Pa2g4 – Proliferation-associated protein 2G4, Cricetulus griseus

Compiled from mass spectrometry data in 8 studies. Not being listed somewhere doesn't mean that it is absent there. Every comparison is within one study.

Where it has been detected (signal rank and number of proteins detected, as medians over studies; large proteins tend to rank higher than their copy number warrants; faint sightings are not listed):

- CHO-K1GS cells  rank 36 of 4700 (1 study)
- CHO cells  rank 40 of 1100 (1 study)
- CHO-K1 cells  rank 68 of 3000 (5 studies, 46 to 140)
- V79 cells  rank 110 of 2200 (1 study)

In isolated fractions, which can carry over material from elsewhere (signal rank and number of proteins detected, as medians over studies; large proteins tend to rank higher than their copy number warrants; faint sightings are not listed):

- CHO cells, culture medium  rank 260 of 1400 (1 study)

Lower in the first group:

- CHO-K1 cells from 2 L bioreactor fed-batch cultivations | day 7 vs day 3 of fed-batch cultivation | 1.5-fold (n=3)